**Annexin (ANXA4), Gallus gallus [A0A1D5PTL7]**

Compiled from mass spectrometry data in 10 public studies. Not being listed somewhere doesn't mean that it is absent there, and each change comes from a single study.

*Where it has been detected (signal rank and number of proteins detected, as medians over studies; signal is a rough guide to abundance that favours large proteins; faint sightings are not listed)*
chondrogenic micromass culture; no. 330 of 5900 (1 study)
embryonic fibroblasts; no. 650 of 2300 (1 study)
liver; no. 800 of 3300 (2 studies, 740 to 860)
breast muscle; no. 500 of 1300 (1 study)
skeletal muscle; no. 570 of 1000 (1 study)
brain; no. 1500 of 6300 (1 study)
bursa of Fabricius (Gallus gallus with Reticuloendotheliosis virus); no. 1700 of 5600 (1 study)
midbrain; no. 3700 of 5800 (1 study)

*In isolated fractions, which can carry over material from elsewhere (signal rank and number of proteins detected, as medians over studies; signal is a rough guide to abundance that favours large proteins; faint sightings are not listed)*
pectoralis major muscle, sarcoplasmic reticulum; no. 220 of 1700 (1 study)

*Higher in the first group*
day 15 vs day 1 of chondrogenic culture — chondrogenic micromass cultures from chicken embryonic limb bud chondroprogenitor cells — 2.7× (n=3)
day 6 vs day 1 of chondrogenic culture — chondrogenic micromass cultures from chicken embryonic limb bud chondroprogenitor cells — 2.6× (n=3)

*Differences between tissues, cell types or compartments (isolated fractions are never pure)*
migrasomes (collagen) vs cell body — Gallus gallus embryo cells — 2.4× higher (n=3)